TG 18:2_26:1

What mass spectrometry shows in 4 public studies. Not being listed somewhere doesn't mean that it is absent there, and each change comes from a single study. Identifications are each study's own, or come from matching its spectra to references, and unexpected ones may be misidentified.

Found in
* blood plasma (Homo sapiens)  2 studies
* liver (Mus musculus)  1 study

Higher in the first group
* TLR4 ligand (48 h) vs no ligand, both preloaded with acetylated LDL [bone marrow-derived macrophages from male C57BL/6J mice]: quantified only in TLR4 + AcLDL (n=4)

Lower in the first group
* chronic 10% CCl4 vs olive oil control [liver of adult male mice]: 3.1× (n=6)